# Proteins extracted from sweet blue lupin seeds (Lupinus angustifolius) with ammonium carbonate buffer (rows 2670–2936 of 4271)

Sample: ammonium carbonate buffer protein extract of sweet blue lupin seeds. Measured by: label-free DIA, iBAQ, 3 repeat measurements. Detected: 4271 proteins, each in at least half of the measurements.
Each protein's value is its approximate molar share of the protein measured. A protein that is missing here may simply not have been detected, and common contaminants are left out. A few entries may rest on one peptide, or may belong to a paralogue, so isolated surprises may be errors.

Prolyl endopeptidase (TanjilG_03728): 3 ppm; PHD finger protein ALFIN-LIKE (TanjilG_04450): 3 ppm; 7-deoxyloganetic acid glucosyltransferase (TanjilG_25542): 3 ppm; Small-subunit processome Utp12 domain-containing protein (TanjilG_31524): 3 ppm; Nicalin (TanjilG_17079): 3 ppm; Protein LURP-one-related 15 (TanjilG_19266): 3 ppm; MBD domain-containing protein (TanjilG_15275): 3 ppm; Starch synthase, chloroplastic/amyloplastic (TanjilG_14408): 3 ppm; phosphomevalonate kinase (TanjilG_27616): 3 ppm; Pectate lyase (TanjilG_04189): 3 ppm; glutamate synthase (NADH) (TanjilG_21726): 3 ppm; Uncharacterized protein (TanjilG_22551): 3 ppm; Uncharacterized protein (TanjilG_21954): 3 ppm; Pyruvate kinase (TanjilG_18575): 3 ppm; Smr domain-containing protein (TanjilG_28062): 3 ppm; MSP domain-containing protein (TanjilG_21714): 3 ppm; K Homology domain-containing protein (TanjilG_17655): 3 ppm; 4-hydroxy-3-methylbut-2-enyl diphosphate reductase (TanjilG_17279): 3 ppm; Carboxypeptidase (TanjilG_22234): 3 ppm; Peptidyl-prolyl cis-trans isomerase (TanjilG_04818): 3 ppm; Adenylate kinase isoenzyme 6 homolog (TanjilG_00241): 3 ppm; spermidine synthase (TanjilG_20743): 3 ppm; Thioredoxin-like fold domain-containing protein (TanjilG_12339): 3 ppm.
Actin (TanjilG_02462): 2.9 ppm; Peptidase A1 domain-containing protein (TanjilG_10876): 2.9 ppm; Xyloglucan endotransglucosylase/hydrolase (TanjilG_09707): 2.9 ppm; Glyceraldehyde-3-phosphate dehydrogenase (TanjilG_32996): 2.9 ppm; Large ribosomal subunit protein uL22c (TanjilG_00226): 2.9 ppm; Lon protease homolog, mitochondrial (TanjilG_02725): 2.9 ppm; Lipoxygenase (TanjilG_14647): 2.9 ppm; VOC domain-containing protein (TanjilG_13732): 2.9 ppm; Uncharacterized protein (TanjilG_08795): 2.9 ppm; Phospholipid/glycerol acyltransferase domain-containing protein (TanjilG_21390): 2.9 ppm; DNA repair RAD52-like protein 1, mitochondrial (TanjilG_17509): 2.9 ppm; C2 domain-containing protein (TanjilG_21969): 2.9 ppm; Phagocyte signaling-impaired protein (TanjilG_24099): 2.9 ppm; Aminotransferase class I/classII large domain-containing protein (TanjilG_27282): 2.9 ppm; DUF7906 domain-containing protein (TanjilG_15758): 2.9 ppm; 2-oxoglutarate dehydrogenase, mitochondrial (TanjilG_11922): 2.9 ppm; Altered inheritance of mitochondria protein 32 (TanjilG_13654): 2.9 ppm; diaminopimelate epimerase (TanjilG_28316): 2.9 ppm; Protein arginine N-methyltransferase domain-containing protein (A0A4P1R6Z7): 2.9 ppm; E3 ubiquitin-protein ligase listerin (TanjilG_32147): 2.9 ppm; Peroxidase (TanjilG_27873): 2.9 ppm; ethanolamine kinase (A0A1J7GCZ9): 2.9 ppm; Eukaryotic translation initiation factor 4G (TanjilG_16220): 2.9 ppm.
Tyrosine--tRNA ligase (TanjilG_14551): 2.9 ppm; BRISC and BRCA1-A complex member 2 (TanjilG_17892): 2.9 ppm; Vesicle transport v-SNARE N-terminal domain-containing protein (TanjilG_04214): 2.9 ppm; Saccharopine dehydrogenase NADP binding domain-containing protein (TanjilG_28868): 2.9 ppm; 26S proteasome non-ATPase regulatory subunit 1 homolog (TanjilG_21939): 2.9 ppm; Protein ENHANCED DISEASE RESISTANCE 2 C-terminal domain-containing protein (TanjilG_04459): 2.9 ppm; 5'-deoxynucleotidase (TanjilG_07774): 2.8 ppm; PCI domain-containing protein (TanjilG_11143): 2.8 ppm; Uncharacterized protein (TanjilG_24723): 2.8 ppm; UDP-glucose 6-dehydrogenase (TanjilG_02397): 2.8 ppm; Allene oxide synthase (TanjilG_30562): 2.8 ppm; peptidylprolyl isomerase (TanjilG_19089): 2.8 ppm; LisH domain-containing protein (TanjilG_07910): 2.8 ppm; TRASH domain-containing protein (A0A4P1RAD5): 2.8 ppm; SKI-interacting protein SKIP SNW domain-containing protein (TanjilG_29733): 2.8 ppm; CTP synthase (TanjilG_02294): 2.8 ppm; Ribosomal RNA small subunit methyltransferase NEP1 (A0A394DBK4): 2.8 ppm; Glycosyltransferase (TanjilG_15028): 2.8 ppm; Trafficking protein particle complex subunit 11 domain-containing protein (TanjilG_16527): 2.8 ppm; Uncharacterized protein (TanjilG_30266): 2.8 ppm; Ferredoxin--NADP reductase, chloroplastic (TanjilG_31799): 2.8 ppm; Uncharacterized protein (TanjilG_30199): 2.8 ppm; Histone H3 (A0A1J7FX61): 2.8 ppm.
CUE domain-containing protein (TanjilG_12422): 2.8 ppm; Coatomer subunit delta (TanjilG_15411): 2.8 ppm; Glycylpeptide N-tetradecanoyltransferase (A0A394DFP7): 2.8 ppm; Uncharacterized protein (TanjilG_15797): 2.8 ppm; Protein TIC 40, chloroplastic (TanjilG_01477): 2.7 ppm; BSD domain-containing protein (TanjilG_21861): 2.7 ppm; Succinate dehydrogenase [ubiquinone] flavoprotein subunit, mitochondrial (TanjilG_13005): 2.7 ppm; Small-subunit processome Utp21 domain-containing protein (TanjilG_11317): 2.7 ppm; RNA polymerase subunit H/Rpb5 C-terminal domain-containing protein (TanjilG_31579): 2.7 ppm; Gfo/Idh/MocA-like oxidoreductase N-terminal domain-containing protein (TanjilG_28112): 2.7 ppm; glucan endo-1,3-beta-D-glucosidase (TanjilG_05108): 2.7 ppm; Intron-binding protein aquarius (TanjilG_28835): 2.7 ppm; Transmembrane protein 33 homolog (TanjilG_12050): 2.7 ppm; Mitochondrial import receptor subunit TOM5 homolog (TanjilG_18476): 2.7 ppm; UDP-glucose 4,6-dehydratase (A0A1J7H606): 2.7 ppm; BEACH-type PH domain-containing protein (TanjilG_24907): 2.7 ppm; 4-(cytidine 5'-diphospho)-2-C-methyl-D-erythritol kinase (TanjilG_14173): 2.7 ppm; ent-kaurene monooxygenase (TanjilG_01295): 2.7 ppm; V-type proton ATPase subunit (TanjilG_04101): 2.7 ppm; t-SNARE coiled-coil homology domain-containing protein (TanjilG_28534): 2.7 ppm; Large ribosomal subunit protein uL3c (TanjilG_33046): 2.7 ppm; Uncharacterized protein (TanjilG_14243): 2.7 ppm; Importin N-terminal domain-containing protein (TanjilG_17808): 2.7 ppm.
ER membrane protein complex subunit 1 (TanjilG_32932): 2.7 ppm; DNA-directed RNA polymerase RpoA/D/Rpb3-type domain-containing protein (A0A1J7H1F4): 2.7 ppm; Transmembrane 9 superfamily member (TanjilG_31596): 2.7 ppm; Uncharacterized protein (TanjilG_18231): 2.7 ppm; AAA+ ATPase domain-containing protein (TanjilG_05844): 2.6 ppm; Uncharacterized protein (TanjilG_14781): 2.6 ppm; STI1/HOP DP domain-containing protein (TanjilG_25745): 2.6 ppm; Protein CutA, chloroplastic (TanjilG_12620): 2.6 ppm; UDP-glucose 4-epimerase (TanjilG_22924): 2.6 ppm; DNA/RNA-binding protein Alba-like domain-containing protein (TanjilG_09526): 2.6 ppm; Sec16 Sec23-binding domain-containing protein (TanjilG_17481): 2.6 ppm; Phytocyanin domain-containing protein (TanjilG_22999): 2.6 ppm; glycine--tRNA ligase (TanjilG_16235): 2.6 ppm; HpcH/HpaI aldolase/citrate lyase domain-containing protein (TanjilG_08793): 2.6 ppm; Uncharacterized protein (TanjilG_27027): 2.6 ppm; Mitogen-activated protein kinase (TanjilG_13774): 2.6 ppm; Secretory carrier-associated membrane protein (TanjilG_24979): 2.6 ppm; Ubiquitin-like domain-containing protein (TanjilG_29408): 2.6 ppm; RRM domain-containing protein (TanjilG_06817): 2.6 ppm; C2 domain-containing protein (TanjilG_02861): 2.6 ppm; Ureidoglycolate hydrolase (TanjilG_03932): 2.6 ppm; 23 kDa subunit of oxygen evolving system of photosystem II (TanjilG_25946): 2.6 ppm; LanC-like protein GCL1 (TanjilG_11031): 2.6 ppm.
HP domain-containing protein (TanjilG_26839): 2.6 ppm; C2 domain-containing protein (TanjilG_03432): 2.6 ppm; RRM domain-containing protein (TanjilG_31453): 2.6 ppm; FAD-binding PCMH-type domain-containing protein (TanjilG_16361): 2.5 ppm; Beta-adaptin-like protein (TanjilG_24204): 2.5 ppm; Tyrosine-protein kinase ephrin type A/B receptor-like domain-containing protein (A0A1J7H881): 2.5 ppm; Alpha N-terminal protein methyltransferase 1 (TanjilG_09155): 2.5 ppm; MHD domain-containing protein (A0A1J7FZ28): 2.5 ppm; Uncharacterized protein (TanjilG_16572): 2.5 ppm; Mitogen-activated protein kinase (TanjilG_08187): 2.5 ppm; protein-serine/threonine phosphatase (A0A1J7HL46): 2.5 ppm; Clustered mitochondria protein homolog (TanjilG_10949): 2.5 ppm; S1 motif domain-containing protein (TanjilG_18278): 2.5 ppm; AP2/ERF domain-containing protein (TanjilG_04361): 2.5 ppm; Uncharacterized protein (TanjilG_28325): 2.5 ppm; NAD-dependent epimerase/dehydratase domain-containing protein (TanjilG_22577): 2.5 ppm; RRM domain-containing protein (TanjilG_16046): 2.5 ppm; Complex III subunit II (TanjilG_02934): 2.5 ppm; Vacuolar protein sorting-associated protein 26A (TanjilG_15687): 2.5 ppm; Pyruvate kinase (TanjilG_08132): 2.5 ppm; Serine/threonine-protein phosphatase (A0A1J7GYB0): 2.5 ppm; Uncharacterized protein (A0A1J7GXW3): 2.5 ppm; V-SNARE coiled-coil homology domain-containing protein (TanjilG_28142): 2.5 ppm.
Nucleobase-ascorbate transporter 6 (TanjilG_27593): 2.5 ppm; Ras-related protein Rab11C (TanjilG_17215): 2.5 ppm; PH domain-containing protein (TanjilG_14404): 2.5 ppm; Phosphoserine aminotransferase (TanjilG_22891): 2.5 ppm; Trichome birefringence-like N-terminal domain-containing protein (TanjilG_05353): 2.5 ppm; Citrate synthase (TanjilG_02301): 2.5 ppm; WLM domain-containing protein (TanjilG_00549): 2.5 ppm; glutathione transferase (TanjilG_09158): 2.5 ppm; 5'-3' exoribonuclease (TanjilG_16130): 2.5 ppm; AAA+ ATPase domain-containing protein (TanjilG_00194): 2.5 ppm; Uncharacterized protein (TanjilG_15306): 2.5 ppm; Lipoxygenase (TanjilG_15668): 2.4 ppm; Gibberellin regulated protein (TanjilG_04075): 2.4 ppm; 6-phosphogluconate dehydrogenase, decarboxylating (TanjilG_32085): 2.4 ppm; Thioredoxin reductase (TanjilG_25446): 2.4 ppm; THO complex subunit 2 (TanjilG_21938): 2.4 ppm; Lipoyl-binding domain-containing protein (TanjilG_16205): 2.4 ppm; Protein kinase domain-containing protein (TanjilG_31672): 2.4 ppm; non-specific serine/threonine protein kinase (TanjilG_03958): 2.4 ppm; Flavonoid 3'-monooxygenase (TanjilG_12082): 2.4 ppm; RRM domain-containing protein (A0A1J7HK41): 2.4 ppm; Mitochondrial Rho GTPase (TanjilG_10093): 2.4 ppm; Phosphoribulokinase/uridine kinase domain-containing protein (TanjilG_28368): 2.4 ppm.
Pre-rRNA-processing protein TSR2 homolog (TanjilG_01758): 2.4 ppm; Uncharacterized protein (TanjilG_29101): 2.4 ppm; L-ascorbate oxidase (TanjilG_16399): 2.4 ppm; ATPase inhibitor (TanjilG_15407): 2.4 ppm; MOB kinase activator-like 1A (A0A394DF35): 2.4 ppm; t-SNARE coiled-coil homology domain-containing protein (TanjilG_19093): 2.4 ppm; CCT-beta (TanjilG_23041): 2.4 ppm; glycerol kinase (TanjilG_01144): 2.4 ppm; NECAP PHear domain-containing protein (TanjilG_31840): 2.4 ppm; Glyceraldehyde-3-phosphate dehydrogenase (TanjilG_12209): 2.4 ppm; phospholipase A2 (TanjilG_11349): 2.4 ppm; Nucleolar protein 56 (TanjilG_31435): 2.4 ppm; Chromo domain-containing protein (TanjilG_16398): 2.4 ppm; Dipeptidylpeptidase IV N-terminal domain-containing protein (TanjilG_13823): 2.4 ppm; Protein ROOT HAIR DEFECTIVE 3 homolog (TanjilG_27117): 2.4 ppm; Nucleotide exchange factor Fes1 domain-containing protein (TanjilG_31442): 2.4 ppm; DNA-directed RNA polymerase insert domain-containing protein (TanjilG_31119): 2.4 ppm; Peptidyl-prolyl cis-trans isomerase (TanjilG_31123): 2.4 ppm; Phosphoribulokinase (TanjilG_16075): 2.4 ppm; IST1-like protein (TanjilG_31991): 2.4 ppm; Large ribosomal subunit protein uL29c (TanjilG_22324): 2.4 ppm; Raptor N-terminal CASPase-like domain-containing protein (TanjilG_12901): 2.4 ppm; Diadenosine 5',5'''-P1,P4-tetraphosphate hydrolase (O04841): 2.4 ppm.
NADP-dependent oxidoreductase domain-containing protein (TanjilG_10391): 2.4 ppm; alpha,alpha-trehalose-phosphate synthase (UDP-forming) (TanjilG_02985): 2.3 ppm; NAD-dependent epimerase/dehydratase domain-containing protein (TanjilG_03807): 2.3 ppm; 30S ribosomal protein S13, chloroplastic (TanjilG_09229): 2.3 ppm; Pectinesterase (TanjilG_13932): 2.3 ppm; Saposin B-type domain-containing protein (TanjilG_30263): 2.3 ppm; Metallo-beta-lactamase domain-containing protein (TanjilG_29528): 2.3 ppm; Uncharacterized protein (TanjilG_26850): 2.3 ppm; Large ribosomal subunit protein bL28c (TanjilG_11846): 2.3 ppm; Uncharacterized protein (TanjilG_26556): 2.3 ppm; Methyltransferase small domain-containing protein (TanjilG_04509): 2.3 ppm; Transcription initiation factor TFIID subunit 15b (TanjilG_32159): 2.3 ppm; MPN domain-containing protein (TanjilG_30125): 2.3 ppm; Uncharacterized protein (TanjilG_07471): 2.3 ppm; dUTP diphosphatase (TanjilG_32613): 2.3 ppm; RRM domain-containing protein (TanjilG_26397): 2.3 ppm; Transcription elongation factor SPT5 (A0A1J7GC70): 2.3 ppm; Uncharacterized protein (TanjilG_22413): 2.3 ppm; DOG1 domain-containing protein (A0A4P1R6A2): 2.3 ppm; Uncharacterized protein (TanjilG_21052): 2.3 ppm; Proteasome subunit beta (TanjilG_31434): 2.3 ppm; cinnamoyl-CoA reductase (TanjilG_30160): 2.3 ppm; DNA helicase (TanjilG_10545): 2.3 ppm.
Serine/threonine-protein phosphatase (A0A1J7I2X5): 2.3 ppm; GPN-loop GTPase 2 (TanjilG_30632): 2.3 ppm; FAD dependent oxidoreductase domain-containing protein (TanjilG_32964): 2.3 ppm; ATP synthase subunit alpha (TanjilG_03527): 2.3 ppm; PX domain-containing protein (TanjilG_24044): 2.3 ppm; Anion-transporting ATPase-like domain-containing protein (TanjilG_14778): 2.3 ppm; glucan endo-1,3-beta-D-glucosidase (TanjilG_31351): 2.3 ppm; MGS-like domain-containing protein (TanjilG_18609): 2.3 ppm; MalT-like TPR region domain-containing protein (TanjilG_21296): 2.3 ppm; Vta1/callose synthase N-terminal domain-containing protein (TanjilG_19091): 2.3 ppm; Serine/threonine-protein phosphatase 2A 55 kDa regulatory subunit B (A0A4P1REJ1): 2.3 ppm; Cupin type-1 domain-containing protein (TanjilG_04286): 2.3 ppm; Calcineurin-like phosphoesterase domain-containing protein (TanjilG_13371): 2.3 ppm; Uncharacterized protein (TanjilG_18434): 2.3 ppm; RRM domain-containing protein (TanjilG_29208): 2.3 ppm; Bifunctional inhibitor/plant lipid transfer protein/seed storage helical domain-containing protein (TanjilG_32228): 2.3 ppm; CHCH domain-containing protein (TanjilG_18596): 2.2 ppm; Uncharacterized protein (TanjilG_29927): 2.2 ppm; Carboxypeptidase (TanjilG_06094): 2.2 ppm; Uncharacterized protein (TanjilG_27253): 2.2 ppm; FYVE-type domain-containing protein (TanjilG_25648): 2.2 ppm; Pentacotripeptide-repeat region of PRORP domain-containing protein (TanjilG_12042): 2.2 ppm; Protein HGH1 homolog (TanjilG_13846): 2.2 ppm.
Uncharacterized protein (TanjilG_10158): 2.2 ppm; pyridoxal 5'-phosphate synthase (TanjilG_11189): 2.2 ppm; diaminopimelate decarboxylase (TanjilG_14486): 2.2 ppm; Glucose-6-phosphate 1-dehydrogenase (TanjilG_28131): 2.2 ppm; Uncharacterized protein (TanjilG_10577): 2.2 ppm; PdxS/SNZ N-terminal domain-containing protein (TanjilG_21654): 2.2 ppm; RRM domain-containing protein (TanjilG_31664): 2.2 ppm; Protein phosphatase 1 regulatory subunit 7 (TanjilG_32735): 2.2 ppm; Aladin seven-bladed propeller domain-containing protein (TanjilG_00321): 2.2 ppm; Clathrin adaptor alpha/beta/gamma-adaptin appendage Ig-like subdomain domain-containing protein (TanjilG_16264): 2.2 ppm; PUM-HD domain-containing protein (TanjilG_29040): 2.2 ppm; B-like cyclin (TanjilG_06349): 2.2 ppm; CTLH domain-containing protein (TanjilG_30143): 2.2 ppm; Uncharacterized protein (TanjilG_08200): 2.2 ppm; demethylphylloquinone reductase (TanjilG_31265): 2.2 ppm; V-type proton ATPase subunit H (TanjilG_07661): 2.2 ppm; Uncharacterized protein (A0A1J7HSE8): 2.2 ppm; Anaphase-promoting complex subunit 4 WD40 domain-containing protein (TanjilG_26123): 2.2 ppm; Uncharacterized protein (TanjilG_16312): 2.2 ppm; Calcineurin-like phosphoesterase domain-containing protein (TanjilG_08518): 2.2 ppm; Thioredoxin domain-containing protein (TanjilG_31955): 2.2 ppm; CP-type G domain-containing protein (TanjilG_07640): 2.2 ppm; TIP41-like protein (TanjilG_19520): 2.2 ppm.
Conserved oligomeric Golgi complex subunit 5 (TanjilG_00765): 2.2 ppm; Aminopeptidase (TanjilG_08825): 2.2 ppm; L-dopachrome isomerase (TanjilG_26111): 2.2 ppm; non-specific serine/threonine protein kinase (A0A1J7GXD4): 2.2 ppm; Enoyl reductase (ER) domain-containing protein (TanjilG_19327): 2.2 ppm; threonine synthase (TanjilG_13488): 2.2 ppm; fructokinase (TanjilG_17247): 2.1 ppm; G-patch domain-containing protein (TanjilG_10646): 2.1 ppm; BCNT-C domain-containing protein (TanjilG_07440): 2.1 ppm; DUF7906 domain-containing protein (TanjilG_29140): 2.1 ppm; Uncharacterized protein (TanjilG_22534): 2.1 ppm; sterol 14alpha-demethylase (TanjilG_11158): 2.1 ppm; beta-N-acetylhexosaminidase (TanjilG_11930): 2.1 ppm; Uncharacterized protein (TanjilG_14199): 2.1 ppm.